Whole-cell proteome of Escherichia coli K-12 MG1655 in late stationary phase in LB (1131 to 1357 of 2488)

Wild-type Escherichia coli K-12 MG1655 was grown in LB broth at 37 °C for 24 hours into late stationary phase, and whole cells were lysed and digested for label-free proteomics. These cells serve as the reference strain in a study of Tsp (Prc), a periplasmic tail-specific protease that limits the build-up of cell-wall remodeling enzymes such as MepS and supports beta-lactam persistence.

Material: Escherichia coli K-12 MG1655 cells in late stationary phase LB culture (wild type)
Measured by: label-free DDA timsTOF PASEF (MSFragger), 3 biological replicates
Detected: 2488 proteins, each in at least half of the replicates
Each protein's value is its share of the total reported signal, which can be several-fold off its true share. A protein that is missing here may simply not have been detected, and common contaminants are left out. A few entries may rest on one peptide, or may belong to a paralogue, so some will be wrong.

rank	symbol	protein	abundance (ppm)
1131	rlmL	Ribosomal RNA large subunit methyltransferase K/L	85
1132	ytfP	Gamma-glutamylcyclotransferase family protein YtfP	85
1133	entF	Enterobactin synthase component F	85
1134	gsiA	Glutathione import ATP-binding protein GsiA	84
1135	rclA	Probable pyridine nucleotide-disulfide oxidoreductase RclA	84
1136	flgE	Flagellar hook protein FlgE	84
1137	yjjV	Uncharacterized metal-dependent hydrolase YjjV	84
1138	cysM	Cysteine synthase B	84
1139	tamB	Translocation and assembly module subunit TamB	84
1140	yffB	Protein YffB	84
1141	yqjK	Uncharacterized protein YqjK	84
1142	tusA	Sulfur carrier protein TusA	84
1143	fdnH	Formate dehydrogenase, nitrate-inducible, iron-sulfur subunit	83
1144	ftsA	Cell division protein FtsA	83
1145	yecD	Isochorismatase family protein YecD	83
1146	panD	Aspartate 1-decarboxylase	83
1147	glpC	Anaerobic glycerol-3-phosphate dehydrogenase subunit C	83
1148	fpr	Flavodoxin/ferredoxin--NADP reductase	83
1149	fruK	1-phosphofructokinase	83
1150	thiL	Thiamine-monophosphate kinase	83
1151	hpf	Ribosome hibernation promoting factor	82
1152	cca	Multifunctional CCA protein	82
1153	tcyL	L-cystine transport system permease protein TcyL	82
1154	yddH	Uncharacterized protein YddH	82
1155	ygiC	Putative acid--amine ligase YgiC	82
1156	ilvN	Acetolactate synthase isozyme 1 small subunit	82
1157	ycjX	Ras-like GTPase YcjX	82
1158	uvrD	DNA helicase II	82
1159	rlpA	Endolytic peptidoglycan transglycosylase RlpA	81
1160	mnmG	tRNA uridine 5-carboxymethylaminomethyl modification enzyme MnmG	81
1161	truA	tRNA pseudouridine synthase A	81
1162	yaiA	Uncharacterized protein YaiA	81
1163	yjcZ	Uncharacterized protein YjcZ	81
1164	slt	Soluble lytic murein transglycosylase	81
1165	rimJ	[Ribosomal protein uS5]-alanine N-acetyltransferase	81
1166	cspG/cspA	Cold shock-like protein CspG	80
1167	cpxA	Sensor histidine kinase CpxA	80
1168	yibL	Uncharacterized protein YibL	80
1169	rlmN	Dual-specificity RNA methyltransferase RlmN	80
1170	rlmI	Ribosomal RNA large subunit methyltransferase I	80
1171	hypB	Hydrogenase maturation factor HypB	80
1172	murF	UDP-N-acetylmuramoyl-tripeptide--D-alanyl-D-alanine ligase	79
1173	waaG	Lipopolysaccharide glucosyltransferase WaaG	79
1174	oppB	Oligopeptide transport system permease protein OppB	79
1175	yhhW	Quercetin 2,3-dioxygenase	79
1176	evgA	DNA-binding transcriptional activator EvgA	79
1177	rcnB	Nickel/cobalt homeostasis protein RcnB	78
1178	paaY	Phenylacetic acid degradation protein PaaY	78
1179	ilvD	Dihydroxy-acid dehydratase	78
1180	tcyN	L-cystine transport system ATP-binding protein TcyN	78
1181	yceM	Putative oxidoreductase YceM	78
1182	tyrA	T-protein	78
1183	yqjE	Inner membrane protein YqjE	78
1184	lpxB	Lipid-A-disaccharide synthase	78
1185	rcsD	Phosphotransferase RcsD	78
1186	gudD	Glucarate dehydratase	78
1187	exuR	Exu regulon transcriptional regulator	77
1188	rimO	Ribosomal protein uS12 methylthiotransferase RimO	77
1189	avtA	Valine--pyruvate aminotransferase	77
1190	yfhG	Uncharacterized protein YfhG	77
1191	ybiS	Probable L,D-transpeptidase YbiS	77
1192	yacG	DNA gyrase inhibitor YacG	77
1193	yihM	Uncharacterized protein YihM	77
1194	fimA	Type-1 fimbrial protein, A chain	77
1195	parE	DNA topoisomerase 4 subunit B	76
1196	srlD	Sorbitol-6-phosphate 2-dehydrogenase	76
1197	tdcE	PFL-like enzyme TdcE	76
1198	nudJ	Phosphatase NudJ	76
1199	wecE	dTDP-4-amino-4,6-dideoxygalactose transaminase	76
1200	yiiS	UPF0381 protein YiiS	76
1201	yhcO	Uncharacterized protein YhcO	76
1202	elaA	Protein ElaA	75
1203	gpmB	Probable phosphoglycerate mutase GpmB	75
1204	Ga0100609_101823	Retron Ec78 probable ATPase	75
1205	bioD2	ATP-dependent dethiobiotin synthetase BioD 2	75
1206	uup	ATP-binding protein Uup	74
1207	fsaA	Fructose-6-phosphate aldolase 1	74
1208	ispD	2-C-methyl-D-erythritol 4-phosphate cytidylyltransferase	74
1209	yfgJ	Uncharacterized protein YfgJ	74
1210	spoT	Bifunctional (p)ppGpp synthase/hydrolase SpoT	74
1211	ycgR	Flagellar brake protein YcgR	74
1212	fliM	Flagellar motor switch protein FliM	74
1213	gltD	Glutamate synthase [NADPH] small chain	74
1214	guaC	GMP reductase	74
1215	rstA	Transcriptional regulatory protein RstA	73
1216	hybC	Hydrogenase-2 large chain	73
1217	gatZ	D-tagatose-1,6-bisphosphate aldolase subunit GatZ	73
1218	pxpB	5-oxoprolinase subunit B	73
1219	yagH	Putative beta-xylosidase	72
1220	flgG	Flagellar basal-body rod protein FlgG	72
1221	ydcH	Uncharacterized protein YdcH	72
1222	actP	Cation/acetate symporter ActP	72
1223	dmlA	D-malate dehydrogenase [decarboxylating]	72
1224	treB	PTS system trehalose-specific EIIBC component	72
1225	ydiJ	D-2-hydroxyglutarate dehydrogenase	72
1226	gsk	Guanosine-inosine kinase	72
1227	mscL	Large-conductance mechanosensitive channel	71
1228	gutQ	Arabinose 5-phosphate isomerase GutQ	71
1229	artJ	ABC transporter arginine-binding protein 1	71
1230	maa	Maltose O-acetyltransferase	71
1231	zntB	Zinc transport protein ZntB	71
1232	radA	DNA repair protein RadA	70
1233	dusA	tRNA-dihydrouridine(20/20a) synthase	70
1234	aroL	Shikimate kinase 2	70
1235	ribF	Bifunctional riboflavin kinase/FMN adenylyltransferase	70
1236	iscA	Iron-binding protein IscA	70
1237	adhP	Alcohol dehydrogenase, propanol-preferring	70
1238	yhfA	Protein YhfA	70
1239	rpmA	Large ribosomal subunit protein bL27	70
1240	yjhU	Uncharacterized transcriptional regulator YjhU	70
1241	treA	Periplasmic trehalase	70
1242	yceB	Uncharacterized lipoprotein YceB	70
1243	cysB	HTH-type transcriptional regulator CysB	70
1244	ptsN	Nitrogen regulatory protein	70
1245	appA	Phytase AppA	69
1246	nanR	HTH-type transcriptional repressor NanR	69
1247	rnpA	Ribonuclease P protein component	68
1248	ychJ	UPF0225 protein YchJ	68
1249	trmH	tRNA (guanosine(18)-2'-O)-methyltransferase	68
1250	hemG	Protoporphyrinogen IX dehydrogenase [quinone]	68
1251	ydiZ	Uncharacterized protein YdiZ	68
1252	yehS	Uncharacterized protein YehS	68
1253	kdsB	3-deoxy-manno-octulosonate cytidylyltransferase	68
1254	yhaJ	Probable HTH-type transcriptional regulator YhaJ	67
1255	helD	DNA helicase IV	67
1256	dapE	Succinyl-diaminopimelate desuccinylase	66
1257	ribB	3,4-dihydroxy-2-butanone 4-phosphate synthase	66
1258	yjbQ	UPF0047 protein YjbQ	66
1259	ptrB	Protease 2	66
1260	cheB	Protein-glutamate methylesterase/protein-glutamine glutaminase	66
1261	minC	Probable septum site-determining protein MinC	66
1262	yebF	Protein YebF	66
1263	degS	Serine endoprotease DegS	66
1264	pstS	Phosphate-binding protein PstS	65
1265	yafV	Omega-amidase YafV	65
1266	fdnG	Formate dehydrogenase, nitrate-inducible, major subunit	65
1267	ubiG	Ubiquinone biosynthesis O-methyltransferase	65
1268	yiaF	Uncharacterized protein YiaF	65
1269	anmK	Anhydro-N-acetylmuramic acid kinase	64
1270	hisD	Histidinol dehydrogenase	64
1271	ldcC	Constitutive lysine decarboxylase	64
1272	mlrA	HTH-type transcriptional regulator MlrA	64
1273	dsbG	Thiol:disulfide interchange protein DsbG	64
1274	yqjH	NADPH-dependent ferric-chelate reductase	64
1275	ybcJ	Putative RNA-binding protein YbcJ	63
1276	trpGD	Bifunctional protein TrpGD	63
1277	yeiR	Zinc chaperone YeiR	63
1278	tap	Methyl-accepting chemotaxis protein IV	63
1279	selA	L-seryl-tRNA(Sec) selenium transferase	63
1280	mnmE	tRNA modification GTPase MnmE	63
1281	folB	Dihydroneopterin aldolase	63
1282	lolC	Lipoprotein-releasing system transmembrane protein LolC	63
1283	dkgB	Methylglyoxal reductase DkgB	62
1284	pspB	Phage shock protein B	62
1285	folM	Dihydromonapterin reductase	62
1286	tatB	Sec-independent protein translocase protein TatB	62
1287	trpE	Anthranilate synthase component 1	62
1288	rraB	Regulator of ribonuclease activity B	62
1289	prkB	Probable phosphoribulokinase	61
1290	tsaB	tRNA threonylcarbamoyladenosine biosynthesis protein TsaB	61
1291	rsmG	Ribosomal RNA small subunit methyltransferase G	61
1292	galR	HTH-type transcriptional regulator GalR	61
1293	lipB	Octanoyltransferase	61
1294	xylF	D-xylose-binding periplasmic protein	61
1295	csdE	Sulfur acceptor protein CsdE	61
1296	waaA	3-deoxy-D-manno-octulosonic acid transferase	61
1297	ybhP	Uncharacterized protein YbhP	61
1298	uvrC	UvrABC system protein C	61
1299	ybbO	Uncharacterized oxidoreductase YbbO	61
1300	menC	o-succinylbenzoate synthase	61
1301	bioH	Pimeloyl-[acyl-carrier protein] methyl ester esterase	61
1302	pstB	Phosphate import ATP-binding protein PstB	61
1303	yhhM	Uncharacterized protein YhhM	60
1304	ybjD	Uncharacterized protein YbjD	60
1305	exbB	Biopolymer transport protein ExbB	60
1306	yoaC	Uncharacterized protein YoaC	60
1307	thrB	Homoserine kinase	60
1308	cusR	Transcriptional regulatory protein CusR	60
1309	tnaB	Low affinity tryptophan permease	59
1310	ugpC	sn-glycerol-3-phosphate import ATP-binding protein UgpC	59
1311	narY	Respiratory nitrate reductase 2 beta chain	59
1312	rpoN	RNA polymerase sigma-54 factor	59
1313	hemH	Ferrochelatase	59
1314	epd	D-erythrose-4-phosphate dehydrogenase	59
1315	rsmI	Ribosomal RNA small subunit methyltransferase I	59
1316	metJ	Met repressor	59
1317	preT	NAD-dependent dihydropyrimidine dehydrogenase subunit PreT	58
1318	coaD	Phosphopantetheine adenylyltransferase	58
1319	rbsK	Ribokinase	58
1320	ycgL	Protein YcgL	58
1321	ybbA	Uncharacterized ABC transporter ATP-binding protein YbbA	58
1322	mutL	DNA mismatch repair protein MutL	58
1323	pcnB	Poly(A) polymerase I	58
1324	ubiI	2-octaprenylphenol hydroxylase	58
1325	mreC	Cell shape-determining protein MreC	57
1326	greB	Transcription elongation factor GreB	57
1327	hisH	Imidazole glycerol phosphate synthase subunit HisH	57
1328	yjdI	Uncharacterized protein YjdI	56
1329	nfrA	Bacteriophage adsorption protein A	56
1330	eutC	Ethanolamine ammonia-lyase small subunit	56
1331	yigI	Medium/long-chain acyl-CoA thioesterase YigI	56
1332	pptA	Tautomerase PptA	56
1333	mcrB	Type IV methyl-directed restriction enzyme EcoKMcrB subunit	56
1334	hemF	Oxygen-dependent coproporphyrinogen-III oxidase	56
1335	yccX	Acylphosphatase	56
1336	tamA	Translocation and assembly module subunit TamA	55
1337	folK	2-amino-4-hydroxy-6-hydroxymethyldihydropteridine pyrophosphokinase	55
1338	mcbR	HTH-type transcriptional regulator McbR	55
1339	acpT	4'-phosphopantetheinyl transferase AcpT	55
1340	yhdE	dTTP/UTP pyrophosphatase	55
1341	rnc	Ribonuclease 3	55
1342	xylA	Xylose isomerase	55
1343	hdeA	Acid stress chaperone HdeA	55
1344	ftsN	Cell division protein FtsN	55
1345	ycjG	L-Ala-D/L-Glu epimerase	55
1346	plsC	1-acyl-sn-glycerol-3-phosphate acyltransferase	55
1347	araF	L-arabinose-binding periplasmic protein	54
1348	rsfS	Ribosomal silencing factor RsfS	54
1349	livK	Leucine-specific-binding protein	54
1350	yagU	Inner membrane protein YagU	54
1351	lplA	Lipoate-protein ligase A	54
1352	msbA	ATP-dependent lipid A-core flippase	54
1353	fliI	Flagellum-specific ATP synthase	54
1354	lacI	Lactose operon repressor	54
1355	lpxC	UDP-3-O-acyl-N-acetylglucosamine deacetylase	54
1356	yfcG	Disulfide-bond oxidoreductase YfcG	54
1357	cydD	Glutathione/L-cysteine transport system ATP-binding/permease protein CydD	54